## Isoform of P58195, Phospholipid scramblase 1 (Plscr2), Rattus norvegicus [A0A0G2JYB5]

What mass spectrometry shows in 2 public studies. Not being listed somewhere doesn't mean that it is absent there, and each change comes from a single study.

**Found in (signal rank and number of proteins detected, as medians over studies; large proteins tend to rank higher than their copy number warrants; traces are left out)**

  heart [no. 4100 of 6700 (1 study)]

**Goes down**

  3 days of differentiation vs undifferentiated myoblasts, in membrane-enriched fraction of rat L6 myoblast cell line differentiated into myotubes: 1.3-fold (n=3)
  7-day myotubes vs undifferentiated myoblasts, in membrane-enriched fraction of rat L6 myoblast cell line differentiated into myotubes: 1.5-fold (n=3)